Aedes aegypti 23687683, Hypoxia up-regulated protein 1 [A0A1S4G5N6]

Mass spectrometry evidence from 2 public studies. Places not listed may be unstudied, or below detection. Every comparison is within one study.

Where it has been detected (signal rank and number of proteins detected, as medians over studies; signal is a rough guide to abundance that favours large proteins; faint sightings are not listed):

• larva  rank 460 of 860 (1 study)
• testis (Aedes aegypti with Wolbachia pipientis)  rank 810 of 2400 (1 study)
• embryo (Aedes aegypti with Wolbachia pipientis)  rank 550 of 1000 (1 study)